Elongator complex protein 3 (ELP3), Chlorocebus sabaeus

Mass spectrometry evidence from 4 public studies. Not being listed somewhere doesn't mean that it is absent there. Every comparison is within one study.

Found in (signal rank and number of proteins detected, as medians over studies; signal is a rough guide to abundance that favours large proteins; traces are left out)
* COS-7 cells — no. 1600 of 7900 (1 study)
* Vero E6 cells — no. 2200 of 5100 (2 studies, 2100 to 2400)
* Vero E6 cells (Chlorocebus sabaeus with Severe acute respiratory syndrome coronavirus 2) — no. 2600 of 4400 (3 studies, 2400 to 2900)